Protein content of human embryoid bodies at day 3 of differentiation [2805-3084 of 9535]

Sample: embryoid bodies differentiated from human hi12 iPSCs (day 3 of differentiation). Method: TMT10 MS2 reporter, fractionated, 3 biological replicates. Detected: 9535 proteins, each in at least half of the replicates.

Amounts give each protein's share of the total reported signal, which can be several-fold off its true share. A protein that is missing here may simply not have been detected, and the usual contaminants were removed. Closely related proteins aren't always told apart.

| Rank | Symbol | Description | Share (ppm) |
| --- | --- | --- | --- |
| 2805 | ATP6V1H | V-type proton ATPase subunit H | 100 |
| 2806 | OTUD7B | OTU domain-containing protein 7B | 100 |
| 2807 | CCDC59 | Thyroid transcription factor 1-associated protein 26 | 100 |
| 2808 | CSNK1A1 | Casein kinase I isoform alpha | 100 |
| 2809 | ABI1 | Abl interactor 1 | 99 |
| 2810 | ADGRL2 | Adhesion G protein-coupled receptor L2 | 99 |
| 2811 | VPS50 | Syndetin | 99 |
| 2812 | HEXA | Beta-hexosaminidase subunit alpha | 99 |
| 2813 | TNPO2 | Transportin-2 | 99 |
| 2814 | DCAF7 | DDB1- and CUL4-associated factor 7 | 99 |
| 2815 | YES1 | Tyrosine-protein kinase Yes | 99 |
| 2816 | NOSIP | Nitric oxide synthase-interacting protein | 99 |
| 2817 | FASTKD2 | FAST kinase domain-containing protein 2, mitochondrial | 99 |
| 2818 | IRF2BP1 | Interferon regulatory factor 2-binding protein 1 | 99 |
| 2819 | ANOS1 | Anosmin-1 | 99 |
| 2820 | KBTBD8 | Kelch repeat and BTB domain-containing protein 8 | 99 |
| 2821 | RPL36AL | Ribosomal protein eL42-like | 99 |
| 2822 | TONSL | Tonsoku-like protein | 99 |
| 2823 | MASTL | Serine/threonine-protein kinase greatwall | 99 |
| 2824 | MRPS31 | Small ribosomal subunit protein mS31 | 99 |
| 2825 | FAM114A2 | Protein FAM114A2 | 99 |
| 2826 | ZNG1A | Zinc-regulated GTPase metalloprotein activator 1A | 99 |
| 2827 | HEBP1 | Heme-binding protein 1 | 99 |
| 2828 | SRSF10 | Serine/arginine-rich splicing factor 10 | 99 |
| 2829 | LSM4 | U6 snRNA-associated Sm-like protein LSm4 | 99 |
| 2830 | LIMS1 | LIM and senescent cell antigen-like-containing domain protein 1 | 99 |
| 2831 | ATP6V0D1 | V-type proton ATPase subunit d 1 | 99 |
| 2832 | ZNF598 | E3 ubiquitin-protein ligase ZNF598 | 99 |
| 2833 | CTSA | Lysosomal protective protein | 99 |
| 2834 | IPO8 | Importin-8 | 99 |
| 2835 | COPZ1 | Coatomer subunit zeta-1 | 99 |
| 2836 | GAR1 | H/ACA ribonucleoprotein complex subunit 1 | 99 |
| 2837 | TTC4 | Tetratricopeptide repeat protein 4 | 99 |
| 2838 | SORBS1 | Sorbin and SH3 domain-containing protein 1 | 99 |
| 2839 | NEDD1 | Protein NEDD1 | 99 |
| 2840 | LPCAT3 | Lysophospholipid acyltransferase 5 | 99 |
| 2841 | NRAS | GTPase NRas | 98 |
| 2842 | ACTR8 | Actin-related protein 8 | 98 |
| 2843 | FAM76B | Protein FAM76B | 98 |
| 2844 | PSPH | Phosphoserine phosphatase | 98 |
| 2845 | COPS5 | COP9 signalosome complex subunit 5 | 98 |
| 2846 | SMN1 | Survival motor neuron protein | 98 |
| 2847 | ZCCHC8 | Zinc finger CCHC domain-containing protein 8 | 98 |
| 2848 | C1GALT1 | Glycoprotein-N-acetylgalactosamine 3-beta-galactosyltransferase 1 | 98 |
| 2849 | FAM111B | Serine protease FAM111B | 98 |
| 2850 | NQO1 | NAD(P)H dehydrogenase [quinone] 1 | 98 |
| 2851 | SLC44A2 | Choline transporter-like protein 2 | 98 |
| 2852 | GYS1 | Glycogen [starch] synthase, muscle | 98 |
| 2853 | SEC11A | Signal peptidase complex catalytic subunit SEC11A | 98 |
| 2854 | ARHGEF16 | Rho guanine nucleotide exchange factor 16 | 98 |
| 2855 | ANKMY2 | Ankyrin repeat and MYND domain-containing protein 2 | 98 |
| 2856 | APAF1 | Apoptotic protease-activating factor 1 | 98 |
| 2857 | ELMO2 | Engulfment and cell motility protein 2 | 98 |
| 2858 | HERC1 | Probable E3 ubiquitin-protein ligase HERC1 | 98 |
| 2859 | LDAH | Lipid droplet-associated hydrolase | 98 |
| 2860 | DHRS7 | Dehydrogenase/reductase SDR family member 7 | 98 |
| 2861 | DPM1 | Dolichol-phosphate mannosyltransferase subunit 1 | 98 |
| 2862 | CPSF7 | Cleavage and polyadenylation specificity factor subunit 7 | 97 |
| 2863 | COG6 | Conserved oligomeric Golgi complex subunit 6 | 97 |
| 2864 | PAPOLG | Poly(A) polymerase gamma | 97 |
| 2865 | BTF3L4 | Transcription factor BTF3 homolog 4 | 97 |
| 2866 | FKBP1A | Peptidyl-prolyl cis-trans isomerase FKBP1A | 97 |
| 2867 | SAR1A | Small COPII coat GTPase SAR1A | 97 |
| 2868 | GNPAT | Dihydroxyacetone phosphate acyltransferase | 97 |
| 2869 | THOC6 | THO complex subunit 6 | 97 |
| 2870 | LTV1 | Protein LTV1 homolog | 97 |
| 2871 | PIP4K2C | Phosphatidylinositol 5-phosphate 4-kinase type-2 gamma | 97 |
| 2872 | NGLY1 | Peptide-N(4)-(N-acetyl-beta-glucosaminyl)asparagine amidase | 97 |
| 2873 | UHRF2 | E3 ubiquitin-protein ligase UHRF2 | 97 |
| 2874 | PTPN6 | Tyrosine-protein phosphatase non-receptor type 6 | 97 |
| 2875 | ACOT13 | Acyl-coenzyme A thioesterase 13 | 97 |
| 2876 | POLB | DNA polymerase beta | 97 |
| 2877 | MRPL47 | Large ribosomal subunit protein uL29m | 97 |
| 2878 | ATAD1 | Outer mitochondrial transmembrane helix translocase | 97 |
| 2879 | KIF13B | Kinesin-like protein KIF13B | 97 |
| 2880 | SUDS3 | Sin3 histone deacetylase corepressor complex component SDS3 | 97 |
| 2881 | GATB | Glutamyl-tRNA(Gln) amidotransferase subunit B, mitochondrial | 97 |
| 2882 | RALA | Ras-related protein Ral-A | 97 |
| 2883 | SHANK2 | SH3 and multiple ankyrin repeat domains protein 2 | 97 |
| 2884 | ZC2HC1A | Zinc finger C2HC domain-containing protein 1A | 97 |
| 2885 | POLR1G | DNA-directed RNA polymerase I subunit RPA34 | 97 |
| 2886 | ZNF143 | Zinc finger protein 143 | 97 |
| 2887 | TOP3A | DNA topoisomerase 3-alpha | 97 |
| 2888 | PELO | Protein pelota homolog | 97 |
| 2889 | TNIK | TRAF2 and NCK-interacting protein kinase | 97 |
| 2890 | PPCS | Phosphopantothenate--cysteine ligase | 97 |
| 2891 | PFDN1 | Prefoldin subunit 1 | 96 |
| 2892 | CYRIB | CYFIP-related Rac1 interactor B | 96 |
| 2893 | ARIH1 | E3 ubiquitin-protein ligase ARIH1 | 96 |
| 2894 | N4BP1 | NEDD4-binding protein 1 | 96 |
| 2895 | CORO1A | Coronin-1A | 96 |
| 2896 | SCML2 | Sex comb on midleg-like protein 2 | 96 |
| 2897 | SCAF1 | Splicing factor, arginine/serine-rich 19 | 96 |
| 2898 | DERA | Deoxyribose-phosphate aldolase | 96 |
| 2899 | TP53I3 | Quinone oxidoreductase PIG3 | 96 |
| 2900 | MRPL10 | Large ribosomal subunit protein uL10m | 96 |
| 2901 | ATPAF1 | ATP synthase mitochondrial F1 complex assembly factor 1 | 96 |
| 2902 | BUD13 | BUD13 homolog | 96 |
| 2903 | TOMM5 | Mitochondrial import receptor subunit TOM5 homolog | 96 |
| 2904 | INPPL1 | Phosphatidylinositol 3,4,5-trisphosphate 5-phosphatase 2 | 96 |
| 2905 | CYB5R2 | NADH-cytochrome b5 reductase 2 | 96 |
| 2906 | POU5F1/POU5F1B | POU domain, class 5, transcription factor 1 | 96 |
| 2907 | FOXRED1 | FAD-dependent oxidoreductase domain-containing protein 1 | 96 |
| 2908 | MAP2K1 | Dual specificity mitogen-activated protein kinase kinase 1 | 96 |
| 2909 | SCPEP1 | Retinoid-inducible serine carboxypeptidase | 96 |
| 2910 | PHF21A | PHD finger protein 21A | 96 |
| 2911 | MRPS7 | Small ribosomal subunit protein uS7m | 96 |
| 2912 | KLHDC4 | Kelch domain-containing protein 4 | 96 |
| 2913 | NEDD8-MDP1 | Magnesium-dependent phosphatase 1 | 96 |
| 2914 | SMAD4 | Mothers against decapentaplegic homolog 4 | 96 |
| 2915 | SLC4A7 | Sodium bicarbonate cotransporter 3 | 96 |
| 2916 | RPS27L | Ribosomal protein eS27-like | 96 |
| 2917 | RHOT1 | Mitochondrial Rho GTPase 1 | 96 |
| 2918 | CAMSAP2 | Calmodulin-regulated spectrin-associated protein 2 | 96 |
| 2919 | UNG | Uracil-DNA glycosylase | 95 |
| 2920 | ANK2 | Ankyrin-2 | 95 |
| 2921 | RPUSD4 | Pseudouridylate synthase RPUSD4, mitochondrial | 95 |
| 2922 | SNX3 | Sorting nexin-3 | 95 |
| 2923 | RBP1 | Retinol-binding protein 1 | 95 |
| 2924 | MBOAT7 | Membrane-bound acylglycerophosphatidylinositol O-acyltransferase MBOAT7 | 95 |
| 2925 | CABIN1 | Calcineurin-binding protein cabin-1 | 95 |
| 2926 | DCPS | m7GpppX diphosphatase | 95 |
| 2927 | GBA1 | Lysosomal acid glucosylceramidase | 95 |
| 2928 | PSMD10 | 26S proteasome non-ATPase regulatory subunit 10 | 95 |
| 2929 | PMVK | Phosphomevalonate kinase | 95 |
| 2930 | CHMP1A | Charged multivesicular body protein 1a | 95 |
| 2931 | MTIF2 | Translation initiation factor IF-2, mitochondrial | 95 |
| 2932 | HSPA13 | Heat shock 70 kDa protein 13 | 95 |
| 2933 | AGFG1 | Arf-GAP domain and FG repeat-containing protein 1 | 95 |
| 2934 | AATF | Protein AATF | 95 |
| 2935 | PIN4 | Peptidyl-prolyl cis-trans isomerase NIMA-interacting 4 | 95 |
| 2936 | KIF3A | Kinesin-like protein KIF3A | 95 |
| 2937 | RLF | Zinc finger protein Rlf | 95 |
| 2938 | PPP1R8 | Nuclear inhibitor of protein phosphatase 1 | 95 |
| 2939 | GGH | Gamma-glutamyl hydrolase | 95 |
| 2940 | UFSP2 | Ufm1-specific protease 2 | 95 |
| 2941 | SEPTIN3 | Neuronal-specific septin-3 | 95 |
| 2942 | RBFOX2 | RNA binding protein fox-1 homolog 2 | 95 |
| 2943 | ERGIC1 | Endoplasmic reticulum-Golgi intermediate compartment protein 1 | 95 |
| 2944 | LSR | Lipolysis-stimulated lipoprotein receptor | 94 |
| 2945 | EWSR1 | RNA-binding protein EWS | 94 |
| 2946 | LENG8 | Leukocyte receptor cluster member 8 | 94 |
| 2947 | KATNA1 | Katanin p60 ATPase-containing subunit A1 | 94 |
| 2948 | FN3KRP | Ketosamine-3-kinase | 94 |
| 2949 | GALNT3 | Polypeptide N-acetylgalactosaminyltransferase 3 | 94 |
| 2950 | MFAP1 | Microfibrillar-associated protein 1 | 94 |
| 2951 | INTS9 | Integrator complex subunit 9 | 94 |
| 2952 | PALLD | Palladin | 94 |
| 2953 | ICE2 | Little elongation complex subunit 2 | 94 |
| 2954 | ABCB6 | ATP-binding cassette sub-family B member 6 | 94 |
| 2955 | YAP1 | Transcriptional coactivator YAP1 | 94 |
| 2956 | INSR | Insulin receptor | 94 |
| 2957 | MTMR2 | Phosphatidylinositol-3,5-bisphosphate 3-phosphatase MTMR2 | 94 |
| 2958 | QRICH1 | Transcriptional regulator QRICH1 | 94 |
| 2959 | MICU1 | Calcium uptake protein 1, mitochondrial | 94 |
| 2960 | NELFA | Negative elongation factor A | 94 |
| 2961 | RREB1 | Ras-responsive element-binding protein 1 | 94 |
| 2962 | KTI12 | Protein KTI12 homolog | 94 |
| 2963 | PPP2R1B | Serine/threonine-protein phosphatase 2A 65 kDa regulatory subunit A beta isoform | 94 |
| 2964 | GTF2H2/GTF2H2C | General transcription factor IIH subunit 2 | 94 |
| 2965 | MAGED1 | Melanoma-associated antigen D1 | 94 |
| 2966 | MRPL2 | Large ribosomal subunit protein uL2m | 94 |
| 2967 | ANXA4 | Annexin A4 | 94 |
| 2968 | FRYL | Protein furry homolog-like | 94 |
| 2969 | LYPLAL1 | Lysophospholipase-like protein 1 | 93 |
| 2970 | CDK13 | Cyclin-dependent kinase 13 | 93 |
| 2971 | MRPL53 | Large ribosomal subunit protein mL53 | 93 |
| 2972 | GUSB | Beta-glucuronidase | 93 |
| 2973 | DCTN3 | Dynactin subunit 3 | 93 |
| 2974 | SPAG7 | Sperm-associated antigen 7 | 93 |
| 2975 | PAFAH1B3 | Platelet-activating factor acetylhydrolase IB subunit alpha1 | 93 |
| 2976 | ARL8A | ADP-ribosylation factor-like protein 8A | 93 |
| 2977 | TUT1 | Speckle targeted PIP5K1A-regulated poly(A) polymerase | 93 |
| 2978 | STK33 | Serine/threonine-protein kinase 33 | 93 |
| 2979 | MTF2 | Metal-response element-binding transcription factor 2 | 93 |
| 2980 | PHF5A | PHD finger-like domain-containing protein 5A | 93 |
| 2981 | MRPL22 | Large ribosomal subunit protein uL22m | 93 |
| 2982 | SF3A2 | Splicing factor 3A subunit 2 | 93 |
| 2983 | ELOC | Elongin-C | 93 |
| 2984 | MTX2 | Metaxin-2 | 93 |
| 2985 | FNBP1 | Formin-binding protein 1 | 93 |
| 2986 | DAPK3 | Death-associated protein kinase 3 | 93 |
| 2987 | HPS3 | BLOC-2 complex member HPS3 | 93 |
| 2988 | CHTOP | Chromatin target of PRMT1 protein | 92 |
| 2989 | BRD8 | Bromodomain-containing protein 8 | 92 |
| 2990 | TBC1D9B | TBC1 domain family member 9B | 92 |
| 2991 | EIF3K | Eukaryotic translation initiation factor 3 subunit K | 92 |
| 2992 | LRWD1 | Leucine-rich repeat and WD repeat-containing protein 1 | 92 |
| 2993 | MAPK1 | Mitogen-activated protein kinase 1 | 92 |
| 2994 | KIF1C | Kinesin-like protein KIF1C | 92 |
| 2995 | NCBP3 | Nuclear cap-binding protein subunit 3 | 92 |
| 2996 | BLVRA | Biliverdin reductase A | 92 |
| 2997 | PTBP2 | Polypyrimidine tract-binding protein 2 | 92 |
| 2998 | ARFIP2 | Arfaptin-2 | 92 |
| 2999 | PGP | Glycerol-3-phosphate phosphatase | 92 |
| 3000 | RPRD1A | Regulation of nuclear pre-mRNA domain-containing protein 1A | 92 |
| 3001 | CCNK | Cyclin-K | 92 |
| 3002 | SURF4 | Surfeit locus protein 4 | 92 |
| 3003 | STAMBP | STAM-binding protein | 92 |
| 3004 | MRPS23 | Small ribosomal subunit protein mS23 | 92 |
| 3005 | ARPC5L | Actin-related protein 2/3 complex subunit 5-like protein | 92 |
| 3006 | ZGPAT | Zinc finger CCCH-type with G patch domain-containing protein | 92 |
| 3007 | MTMR14 | Phosphatidylinositol-3,5-bisphosphate 3-phosphatase MTMR14 | 92 |
| 3008 | RAP1GAP2 | Rap1 GTPase-activating protein 2 | 92 |
| 3009 | LYN | Tyrosine-protein kinase Lyn | 92 |
| 3010 | CFL2 | Cofilin-2 | 92 |
| 3011 | SASS6 | Spindle assembly abnormal protein 6 homolog | 92 |
| 3012 | SPDL1 | Protein Spindly | 92 |
| 3013 | SFN | 14-3-3 protein sigma | 92 |
| 3014 | PDCL3 | Phosducin-like protein 3 | 92 |
| 3015 | MARCKSL1 | MARCKS-related protein | 92 |
| 3016 | PREPL | Prolyl endopeptidase-like | 92 |
| 3017 | ERH | Enhancer of rudimentary homolog | 92 |
| 3018 | HLA-C | HLA class I histocompatibility antigen, C alpha chain | 92 |
| 3019 | IQSEC1 | IQ motif and SEC7 domain-containing protein 1 | 92 |
| 3020 | MICALL1 | MICAL-like protein 1 | 92 |
| 3021 | ZBTB24 | Zinc finger and BTB domain-containing protein 24 | 92 |
| 3022 | C11orf98 | Uncharacterized protein C11orf98 | 91 |
| 3023 | OXA1L | Mitochondrial inner membrane protein OXA1L | 91 |
| 3024 | KIF1B | Kinesin-like protein KIF1B | 91 |
| 3025 | UBE2Z | Ubiquitin-conjugating enzyme E2 Z | 91 |
| 3026 | SELENBP1 | Methanethiol oxidase | 91 |
| 3027 | PWWP2A | PWWP domain-containing protein 2A | 91 |
| 3028 | FIBP | Acidic fibroblast growth factor intracellular-binding protein | 91 |
| 3029 | NSUN5 | 28S rRNA (cytosine-C(5))-methyltransferase | 91 |
| 3030 | OFD1 | Centriole and centriolar satellite protein OFD1 | 91 |
| 3031 | HDAC3 | Histone deacetylase 3 | 91 |
| 3032 | KDM6A | Lysine-specific demethylase 6A | 91 |
| 3033 | ATP1B1 | Sodium/potassium-transporting ATPase subunit beta-1 | 91 |
| 3034 | DGKA | Diacylglycerol kinase alpha | 91 |
| 3035 | MTX1 | Metaxin-1 | 91 |
| 3036 | NOP16 | Nucleolar protein 16 | 91 |
| 3037 | SPOUT1 | 28S rRNA (uridine-N(3))-methyltransferase | 91 |
| 3038 | RICTOR | Rapamycin-insensitive companion of mTOR | 91 |
| 3039 | GSTZ1 | maleylacetoacetate isomerase | 91 |
| 3040 | AGTPBP1 | Cytosolic carboxypeptidase 1 | 91 |
| 3041 | KLHL7 | Kelch-like protein 7 | 91 |
| 3042 | GAA | Lysosomal alpha-glucosidase | 91 |
| 3043 | ARPC5 | Actin-related protein 2/3 complex subunit 5 | 91 |
| 3044 | TACO1 | Translational activator of cytochrome c oxidase 1 | 91 |
| 3045 | PRCC | Proline-rich protein PRCC | 91 |
| 3046 | WFS1 | Wolframin | 91 |
| 3047 | IDI1 | Isopentenyl-diphosphate Delta-isomerase 1 | 91 |
| 3048 | LACTB2 | Endoribonuclease LACTB2 | 91 |
| 3049 | DAXX | Death domain-associated protein 6 | 91 |
| 3050 | NPTX1 | Neuronal pentraxin-1 | 91 |
| 3051 | EPHA1 | Ephrin type-A receptor 1 | 91 |
| 3052 | NFRKB | Nuclear factor related to kappa-B-binding protein | 91 |
| 3053 | FAM50A | Protein FAM50A | 91 |
| 3054 | FAM120A | Constitutive coactivator of PPAR-gamma-like protein 1 | 91 |
| 3055 | CENPV | Centromere protein V | 91 |
| 3056 | CORO2A | Coronin-2A | 91 |
| 3057 | RAB39A | Ras-related protein Rab-39A | 91 |
| 3058 | UCHL5 | Ubiquitin carboxyl-terminal hydrolase isozyme L5 | 91 |
| 3059 | TRMT2A | tRNA (uracil-5-)-methyltransferase homolog A | 90 |
| 3060 | CPSF4 | Cleavage and polyadenylation specificity factor subunit 4 | 90 |
| 3061 | ACSF3 | Malonate--CoA ligase ACSF3, mitochondrial | 90 |
| 3062 | TSPYL5 | Testis-specific Y-encoded-like protein 5 | 90 |
| 3063 | LARP4B | La-related protein 4B | 90 |
| 3064 | DOCK9 |  | 90 |
| 3065 | ARL3 | ADP-ribosylation factor-like protein 3 | 90 |
| 3066 | GBE1 | 1,4-alpha-glucan-branching enzyme | 90 |
| 3067 | NDUFA8 | NADH dehydrogenase [ubiquinone] 1 alpha subcomplex subunit 8 | 90 |
| 3068 | ARID3A | AT-rich interactive domain-containing protein 3A | 90 |
| 3069 | SLC25A1 | Tricarboxylate transport protein, mitochondrial | 90 |
| 3070 | SHPK | Sedoheptulokinase | 90 |
| 3071 | SPATS2 | Spermatogenesis-associated serine-rich protein 2 | 90 |
| 3072 | RAD18 | E3 ubiquitin-protein ligase RAD18 | 90 |
| 3073 | WAC | WW domain-containing adapter protein with coiled-coil | 90 |
| 3074 | MCU | Calcium uniporter protein, mitochondrial | 90 |
| 3075 | GTF2E1 | General transcription factor IIE subunit 1 | 90 |
| 3076 | RNASEH2A | Ribonuclease H2 subunit A | 90 |
| 3077 | RBM47 | RNA-binding protein 47 | 90 |
| 3078 | SGO2 | Shugoshin 2 | 90 |
| 3079 | DHRS4 | Dehydrogenase/reductase SDR family member 4 | 90 |
| 3080 | DSC2 | Desmocollin-2 | 90 |
| 3081 | EIF1 | Eukaryotic translation initiation factor 1 | 90 |
| 3082 | SNRPG/SNRPGP15 | Small nuclear ribonucleoprotein G | 90 |
| 3083 | PPM1A | Protein phosphatase 1A | 90 |
| 3084 | MPST | 3-mercaptopyruvate sulfurtransferase | 90 |